== RNA-binding protein 8A (RBM8), Homo sapiens [A0A023T787] ==

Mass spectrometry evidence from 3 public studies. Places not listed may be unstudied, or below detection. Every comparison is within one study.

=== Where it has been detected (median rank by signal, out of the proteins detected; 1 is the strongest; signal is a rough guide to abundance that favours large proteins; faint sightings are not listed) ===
• craniopharyngioma: rank 1000 of 5300 (1 study)
• T2 cells: rank 1500 of 4700 (1 study)

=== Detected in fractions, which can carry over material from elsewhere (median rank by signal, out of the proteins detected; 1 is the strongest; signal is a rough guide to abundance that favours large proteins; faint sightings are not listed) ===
• Man-13 embryonic stem cells, culture medium: rank 540 of 2300 (1 study)